PRPF4, Pre-mRNA processing factor 4, Gallus gallus [F1NNQ9]

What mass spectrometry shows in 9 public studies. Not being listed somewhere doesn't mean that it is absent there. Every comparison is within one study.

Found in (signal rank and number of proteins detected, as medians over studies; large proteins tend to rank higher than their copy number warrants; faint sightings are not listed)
bursa of Fabricius (Gallus gallus with Reticuloendotheliosis virus) | #860 of 5600 (1 study)
chondrogenic micromass culture | #1200 of 5900 (1 study)
DT40 cells | #1200 of 5100 (2 studies, 770 to 1700)
embryonic fibroblasts | #1200 of 2300 (1 study)
brain | #2300 of 6300 (1 study)
midbrain | #2300 of 5800 (1 study)
liver | #2400 of 5300 (1 study)

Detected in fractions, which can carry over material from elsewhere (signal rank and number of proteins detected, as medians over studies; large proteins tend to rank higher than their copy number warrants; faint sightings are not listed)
DT40 cells, chromatin | #190 of 4200 (1 study)

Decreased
chondrogenic micromass cultures from chicken embryonic limb bud chondroprogenitor cells; day 15 vs day 1 of chondrogenic culture: 1.7x (n=3)
chondrogenic micromass cultures from chicken embryonic limb bud chondroprogenitor cells; day 6 vs day 1 of chondrogenic culture: 1.6x (n=3)

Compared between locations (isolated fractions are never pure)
Gallus gallus embryo cells; migrasomes (collagen) vs cell body: 2.9x lower (n=3)
Gallus gallus embryo cells; migrasomes (trypsin) vs cell body: 2.7x lower (n=2)